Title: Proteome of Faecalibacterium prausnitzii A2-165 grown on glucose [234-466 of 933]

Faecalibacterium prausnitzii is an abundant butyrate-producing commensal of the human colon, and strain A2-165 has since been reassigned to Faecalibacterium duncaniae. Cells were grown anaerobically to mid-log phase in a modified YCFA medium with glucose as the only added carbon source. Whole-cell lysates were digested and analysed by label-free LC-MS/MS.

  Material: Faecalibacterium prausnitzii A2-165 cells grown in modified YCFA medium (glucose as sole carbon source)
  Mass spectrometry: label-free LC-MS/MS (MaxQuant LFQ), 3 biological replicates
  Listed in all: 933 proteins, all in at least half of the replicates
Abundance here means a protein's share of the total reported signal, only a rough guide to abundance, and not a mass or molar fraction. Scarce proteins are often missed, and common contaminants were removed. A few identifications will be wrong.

234. pepD Dipeptidase [860 ppm]
235. FAEPRAA2165_02196 Probable transcriptional regulatory protein FAEPRAA2165_02196 [850 ppm]
236. glgA Glycogen synthase [850 ppm]
237. glnS Glutamine--tRNA ligase [850 ppm]
238. purM Phosphoribosylformylglycinamidine cyclo-ligase [850 ppm]
239. FAEPRAA2165_02805 Putative endoribonuclease L-PSP [850 ppm]
240. FAEPRAA2165_00023 1-acyl-sn-glycerol-3-phosphate acyltransferase [850 ppm]
241. carB Carbamoyl-phosphate synthase large chain [840 ppm]
242. FAEPRAA2165_01829 Glycine--tRNA ligase [840 ppm]
243. uxuA Mannonate dehydratase [840 ppm]
244. gltX Glutamate--tRNA ligase [820 ppm]
245. rpsQ 30S ribosomal protein S17 [820 ppm]
246. FAEPRAA2165_03120 Band_7_1 domain-containing protein [810 ppm]
247. pyrF Orotidine 5-phosphate decarboxylase [810 ppm]
248. infC Translation initiation factor IF-3 [810 ppm]
249. ftsZ Cell division protein FtsZ [800 ppm]
250. pncB Nicotinate phosphoribosyltransferase [790 ppm]
251. FAEPRAA2165_02558 O-acetylhomoserine aminocarboxypropyltransferase/cysteine synthase [780 ppm]
252. FAEPRAA2165_01942 Phosphoribosyl transferase domain protein [770 ppm]
253. FAEPRAA2165_01972 Ricin-type beta-trefoil lectin domain protein [770 ppm]
254. argS Arginine--tRNA ligase [760 ppm]
255. rsfS Ribosomal silencing factor RsfS [760 ppm]
256. rplO 50S ribosomal protein L15 [750 ppm]
257. FAEPRAA2165_02137 TSCPD domain-containing protein [750 ppm]
258. pyk Pyruvate kinase [740 ppm]
259. FAEPRAA2165_02052 Uncharacterized protein [740 ppm]
260. FAEPRAA2165_02377 Uncharacterized protein [740 ppm]
261. FAEPRAA2165_02357 PFK domain-containing protein [740 ppm]
262. FAEPRAA2165_03114 Tat pathway signal sequence domain protein [740 ppm]
263. FAEPRAA2165_02184 Glutamate dehydrogenase [740 ppm]
264. FAEPRAA2165_02782 Glycosyltransferase, group 2 family protein [740 ppm]
265. purD Phosphoribosylamine--glycine ligase [730 ppm]
266. FAEPRAA2165_00634 Flavin reductase [730 ppm]
267. FAEPRAA2165_01624 ABC transporter, ATP-binding protein [720 ppm]
268. infB Translation initiation factor IF-2 [720 ppm]
269. FAEPRAA2165_00117 Glycosyltransferase, group 2 family protein [710 ppm]
270. FAEPRAA2165_02758 Outer membrane insertion signal domain protein [710 ppm]
271. FAEPRAA2165_02177 Putative diaminopimelate decarboxylase [710 ppm]
272. rnfG Electron transport complex, RnfABCDGE type, G subunit [710 ppm]
273. adk Adenylate kinase [700 ppm]
274. uppS Isoprenyl transferase [700 ppm]
275. sigA RNA polymerase sigma factor SigA [700 ppm]
276. FAEPRAA2165_03491 Uncharacterized protein [700 ppm]
277. FAEPRAA2165_02762 Tat pathway signal sequence domain protein [690 ppm]
278. ispF 2-C-methyl-D-erythritol 2,4-cyclodiphosphate synthase [690 ppm]
279. FAEPRAA2165_01828 tRNA ligase class II core domain (G, H, P, S and T) [690 ppm]
280. deoB Phosphopentomutase [690 ppm]
281. ispG 4-hydroxy-3-methylbut-2-en-1-yl diphosphate synthase (flavodoxin) [680 ppm]
282. rpsR 30S ribosomal protein S18 [680 ppm]
283. FAEPRAA2165_02409 Uncharacterized protein [680 ppm]
284. proS Proline--tRNA ligase [680 ppm]
285. nusA Transcription termination/antitermination protein NusA [670 ppm]
286. macB Macrolide export ATP-binding/permease protein MacB [670 ppm]
287. FAEPRAA2165_00766 Uncharacterized protein [670 ppm]
288. thrS Threonine--tRNA ligase [670 ppm]
289. FAEPRAA2165_03123 Tat pathway signal sequence domain protein [670 ppm]
290. modA Molybdate ABC transporter, periplasmic molybdate-binding protein [660 ppm]
291. atpG ATP synthase F1, gamma subunit [660 ppm]
292. FAEPRAA2165_01381 ABC transporter, ATP-binding protein [650 ppm]
293. argD Acetylornithine aminotransferase [650 ppm]
294. FAEPRAA2165_01957 Uncharacterized protein [640 ppm]
295. FAEPRAA2165_01215 AMP-binding enzyme [640 ppm]
296. pgi Glucose-6-phosphate isomerase [630 ppm]
297. FAEPRAA2165_01863 Uncharacterized protein [630 ppm]
298. FAEPRAA2165_01951 Phosphoglucomutase/phosphomannomutase, alpha/beta/alpha domain I [630 ppm]
299. FAEPRAA2165_01809 Tat pathway signal sequence domain protein [630 ppm]
300. FAEPRAA2165_01148 Nucleoid-associated protein FAEPRAA2165_01148 [630 ppm]
301. FAEPRAA2165_00160 Glycosyl hydrolase family 3 N-terminal domain protein [620 ppm]
302. FAEPRAA2165_01372 Peptidase, S41 family [620 ppm]
303. FAEPRAA2165_01081 Mannitol dehydrogenase domain protein [620 ppm]
304. dxr 1-deoxy-D-xylulose-5-phosphate reductoisomerase [620 ppm]
305. ybeY Endoribonuclease YbeY [620 ppm]
306. FAEPRAA2165_01575 Butyryl-CoA:acetate CoA-transferase [610 ppm]
307. argG Argininosuccinate synthase [610 ppm]
308. atpD ATP synthase subunit beta [610 ppm]
309. FAEPRAA2165_01341 ABC-type bacteriocin transporter [600 ppm]
310. FAEPRAA2165_02152 Uncharacterized protein [600 ppm]
311. dapB 4-hydroxy-tetrahydrodipicolinate reductase [600 ppm]
312. FAEPRAA2165_00397 Uncharacterized protein [600 ppm]
313. FAEPRAA2165_01404 Uncharacterized protein [590 ppm]
314. FAEPRAA2165_00281 Trk system potassium uptake protein TrkA [580 ppm]
315. pyrG CTP synthase (glutamine hydrolyzing) [580 ppm]
316. ftsH ATP-dependent zinc metalloprotease FtsH [580 ppm]
317. FAEPRAA2165_00331 Oxidoreductase NAD-binding domain protein [580 ppm]
318. FAEPRAA2165_00794 DNA-directed RNA polymerase [570 ppm]
319. groS 10 kDa chaperonin [570 ppm]
320. carA Carbamoyl-phosphate synthase small chain [570 ppm]
321. FAEPRAA2165_00747 DUF5046 domain-containing protein [560 ppm]
322. FAEPRAA2165_03018 RNA methyltransferase, TrmH family, group 3 [560 ppm]
323. FAEPRAA2165_00289 M18 family aminopeptidase [560 ppm]
324. FAEPRAA2165_02148 DD-transpeptidase [560 ppm]
325. prmA Ribosomal protein L11 methyltransferase [560 ppm]
326. FAEPRAA2165_03121 Virion core protein (Lumpy skin disease virus) [560 ppm]
327. FAEPRAA2165_02603 Glycosyl hydrolase family 25 [560 ppm]
328. FAEPRAA2165_02631 Uncharacterized protein [550 ppm]
329. FAEPRAA2165_02432 Uncharacterized protein [550 ppm]
330. pepT Tripeptide aminopeptidase [550 ppm]
331. purB Adenylosuccinate lyase [550 ppm]
332. FAEPRAA2165_02482 Uncharacterized protein [550 ppm]
333. FAEPRAA2165_01990 Addiction module antitoxin, RelB/DinJ family [550 ppm]
334. FAEPRAA2165_01099 Aldose 1-epimerase [550 ppm]
335. FAEPRAA2165_01513 Tat pathway signal sequence domain protein [550 ppm]
336. FAEPRAA2165_00387 Addiction module antitoxin, RelB/DinJ family [550 ppm]
337. FAEPRAA2165_01264 Molybdopterin molybdenumtransferase [540 ppm]
338. htpG Chaperone protein HtpG [540 ppm]
339. FAEPRAA2165_00103 Tat pathway signal sequence domain protein [540 ppm]
340. FAEPRAA2165_02142 Aspartokinase [540 ppm]
341. rpsU 30S ribosomal protein S21 [540 ppm]
342. FAEPRAA2165_00129 Putative phage tail component domain protein [540 ppm]
343. tgt Queuine tRNA-ribosyltransferase [530 ppm]
344. FAEPRAA2165_01101 Mannitol dehydrogenase domain protein [530 ppm]
345. FAEPRAA2165_02919 Efflux ABC transporter, permease protein [530 ppm]
346. FAEPRAA2165_01057 FeoA domain protein [530 ppm]
347. FAEPRAA2165_01831 Thermophilic metalloprotease (M29) [530 ppm]
348. FAEPRAA2165_02518 Alcohol dehydrogenase, iron-dependent [530 ppm]
349. FAEPRAA2165_01658 Bacterial repeat domain-containing protein [530 ppm]
350. purE N5-carboxyaminoimidazole ribonucleotide mutase [520 ppm]
351. FAEPRAA2165_03290 Uncharacterized protein [520 ppm]
352. FAEPRAA2165_00731 Oxidoreductase NAD-binding domain protein [520 ppm]
353. atpF ATP synthase subunit b [520 ppm]
354. rpmC 50S ribosomal protein L29 [510 ppm]
355. FAEPRAA2165_02310 Aspartate kinase [510 ppm]
356. FAEPRAA2165_02057 Polyprenyl synthetase [510 ppm]
357. FAEPRAA2165_01674 Putative RNA-binding protein, YhbY family [510 ppm]
358. pflA Pyruvate formate-lyase-activating enzyme [510 ppm]
359. nusB Transcription antitermination protein NusB [510 ppm]
360. FAEPRAA2165_01261 Molybdenum cofactor synthesis domain protein [510 ppm]
361. FAEPRAA2165_02615 ECF transporter S component [510 ppm]
362. FAEPRAA2165_00107 Putative PTS system, N-acetylglucosamine-specific IIBC component [510 ppm]
363. tag DNA-3-methyladenine glycosylase I [500 ppm]
364. FAEPRAA2165_01256 Putative NADH oxidase [500 ppm]
365. cdd Cytidine deaminase [500 ppm]
366. FAEPRAA2165_00633 Uncharacterized protein [500 ppm]
367. FAEPRAA2165_00334 Amidohydrolase family protein [490 ppm]
368. clpX ATP-dependent Clp protease ATP-binding subunit ClpX [490 ppm]
369. FAEPRAA2165_01239 Uncharacterized protein [490 ppm]
370. FAEPRAA2165_03177 UPF0210 protein FAEPRAA2165_03177 [490 ppm]
371. FAEPRAA2165_02750 Transporter, major facilitator family protein [480 ppm]
372. pdp Pyrimidine-nucleoside phosphorylase [480 ppm]
373. FAEPRAA2165_03169 Uncharacterized protein [480 ppm]
374. FAEPRAA2165_00043 Dipeptide epimerase [480 ppm]
375. FAEPRAA2165_00473 Phosphoglycerate mutase family protein [480 ppm]
376. FAEPRAA2165_02167 DXPR_C domain-containing protein [480 ppm]
377. coaD Phosphopantetheine adenylyltransferase [470 ppm]
378. dnaN Beta sliding clamp [470 ppm]
379. nrdD Anaerobic ribonucleoside-triphosphate reductase [470 ppm]
380. FAEPRAA2165_03127 DUF6935 domain-containing protein [470 ppm]
381. FAEPRAA2165_01255 Flavodoxin family protein [470 ppm]
382. FAEPRAA2165_01091 Oxidoreductase, short chain dehydrogenase/reductase family protein [470 ppm]
383. FAEPRAA2165_00759 Uncharacterized protein [460 ppm]
384. FAEPRAA2165_01048 Zn_dep_PLPC domain-containing protein [460 ppm]
385. FAEPRAA2165_01134 Uncharacterized protein [460 ppm]
386. fhs Formate--tetrahydrofolate ligase [460 ppm]
387. rnj Ribonuclease J [460 ppm]
388. FAEPRAA2165_01424 Uncharacterized protein [450 ppm]
389. FAEPRAA2165_01687 Uncharacterized protein [450 ppm]
390. FAEPRAA2165_03478 Glycosyltransferase, group 2 family protein [450 ppm]
391. argF Ornithine carbamoyltransferase [450 ppm]
392. FAEPRAA2165_01779 Redoxin family protein [450 ppm]
393. FAEPRAA2165_00369 DUF4349 domain-containing protein [450 ppm]
394. FAEPRAA2165_01552 Non-specific serine/threonine protein kinase [450 ppm]
395. nadE Glutamine-dependent NAD(+) synthetase [440 ppm]
396. rimO Ribosomal protein S12 methylthiotransferase RimO [440 ppm]
397. valS Valine--tRNA ligase [440 ppm]
398. FAEPRAA2165_03175 Transcriptional regulator, AsnC family [440 ppm]
399. FAEPRAA2165_00760 Putative CoA-substrate-specific enzyme activase [440 ppm]
400. FAEPRAA2165_00950 Putative phage tail component domain protein [430 ppm]
401. FAEPRAA2165_02471 Metallo-beta-lactamase domain protein [430 ppm]
402. sepF Cell division protein SepF [430 ppm]
403. FAEPRAA2165_01701 EDD domain protein, DegV family [420 ppm]
404. FAEPRAA2165_00295 Pyrophosphate phospho-hydrolase [420 ppm]
405. FAEPRAA2165_01382 Tat pathway signal sequence domain protein [420 ppm]
406. FAEPRAA2165_00651 Band_7_1 domain-containing protein [420 ppm]
407. FAEPRAA2165_01151 Putative radical SAM protein YgiQ [420 ppm]
408. pepE Aminopeptidase [410 ppm]
409. malQ 4-alpha-glucanotransferase [410 ppm]
410. FAEPRAA2165_03368 Cell shape determining protein, MreB/Mrl family [410 ppm]
411. FAEPRAA2165_03122 DUF4428 domain-containing protein [410 ppm]
412. FAEPRAA2165_00310 ATPase P [410 ppm]
413. rsmH Ribosomal RNA small subunit methyltransferase H [410 ppm]
414. FAEPRAA2165_01699 Amidohydrolase [400 ppm]
415. FAEPRAA2165_03473 Malic enzyme, NAD binding domain protein [400 ppm]
416. hisS Histidyl-tRNA synthetase [400 ppm]
417. FAEPRAA2165_02265 Glycosyl hydrolase, family 31 [400 ppm]
418. FAEPRAA2165_03020 Rubrerythrin [400 ppm]
419. FAEPRAA2165_02329 AP endonuclease, family 2 [400 ppm]
420. tyrS Tyrosine--tRNA ligase [400 ppm]
421. dnaA Chromosomal replication initiator protein DnaA [390 ppm]
422. trpS Tryptophan--tRNA ligase [390 ppm]
423. FAEPRAA2165_03287 Uncharacterized protein [390 ppm]
424. kduI 4-deoxy-L-threo-5-hexosulose-uronate ketol-isomerase [390 ppm]
425. rnfE Ion-translocating oxidoreductase complex subunit E [390 ppm]
426. cadA Cadmium-exporting ATPase [380 ppm]
427. FAEPRAA2165_03083 Uncharacterized protein [380 ppm]
428. FAEPRAA2165_01643 Flavodoxin [380 ppm]
429. ftsE Cell division ATP-binding protein FtsE [380 ppm]
430. murE UDP-N-acetylmuramyl-tripeptide synthetase [380 ppm]
431. FAEPRAA2165_02402 DivIVA domain protein [380 ppm]
432. mutS DNA mismatch repair protein MutS [370 ppm, seen in 2 of 3]
433. gyrB DNA gyrase subunit B [370 ppm]
434. rpiB Ribose-5-phosphate isomerase B [370 ppm]
435. FAEPRAA2165_02874 Uncharacterized protein [370 ppm]
436. FAEPRAA2165_01406 Nodulation efficiency protein D [370 ppm]
437. atpB ATP synthase subunit a [370 ppm]
438. dapF Diaminopimelate epimerase [370 ppm]
439. FAEPRAA2165_00480 Histidinol-phosphatase [370 ppm]
440. murC UDP-N-acetylmuramate--L-alanine ligase [360 ppm]
441. FAEPRAA2165_03465 Uncharacterized protein [360 ppm]
442. FAEPRAA2165_01514 Glycosyl hydrolase family 3 N-terminal domain protein [360 ppm]
443. xpt Xanthine phosphoribosyltransferase [360 ppm]
444. metK S-adenosylmethionine synthase [360 ppm]
445. FAEPRAA2165_00635 RNA methyltransferase, RsmD family [360 ppm]
446. glmM Phosphoglucosamine mutase [360 ppm]
447. rbfA Ribosome-binding factor A [360 ppm]
448. FAEPRAA2165_00932 Transglutaminase-like protein [360 ppm]
449. cmk Cytidylate kinase [360 ppm]
450. FAEPRAA2165_03001 EDD domain protein, DegV family [360 ppm]
451. pyrD Dihydroorotate dehydrogenase [350 ppm]
452. rpmF 50S ribosomal protein L32 [350 ppm]
453. FAEPRAA2165_01360 IMP cyclohydrolase-like protein [350 ppm]
454. FAEPRAA2165_01626 ABC_transp_aux domain-containing protein [350 ppm]
455. rex Redox-sensing transcriptional repressor Rex [350 ppm]
456. FAEPRAA2165_02495 Hydrid cluster protein-associated redox disulfide domain protein [350 ppm]
457. ppk1 Polyphosphate kinase [350 ppm]
458. FAEPRAA2165_01938 Putative type VI secretion lipoprotein, VC_A0113 family [350 ppm]
459. speB Agmatinase [350 ppm]
460. asnS Asparagine--tRNA ligase [340 ppm]
461. ychF Ribosome-binding ATPase YchF [340 ppm]
462. FAEPRAA2165_00277 Uncharacterized protein [340 ppm]
463. FAEPRAA2165_01314 bPH_1 domain-containing protein [340 ppm]
464. FAEPRAA2165_00509 Uncharacterized protein [330 ppm]
465. infA Translation initiation factor IF-1 [330 ppm]
466. FAEPRAA2165_00222 RND transporter, HAE1/HME family, permease protein [330 ppm]